== rRNA 2'-O-methyltransferase fibrillarin (I79_012386), Cricetulus griseus ==

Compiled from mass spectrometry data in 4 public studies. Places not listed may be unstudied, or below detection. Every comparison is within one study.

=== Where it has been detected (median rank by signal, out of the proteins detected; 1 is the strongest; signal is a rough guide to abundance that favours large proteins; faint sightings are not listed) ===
• CHO-K1 cells  rank 370 of 4400 (3 studies, 190 to 390)
• CHO-K1GS cells  rank 430 of 4700 (1 study)

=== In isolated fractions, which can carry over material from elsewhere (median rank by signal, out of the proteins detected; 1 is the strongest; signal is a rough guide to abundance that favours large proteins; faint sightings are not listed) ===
• CHO cells, subcellular fractions pooled  rank 350 of 4600 (1 study)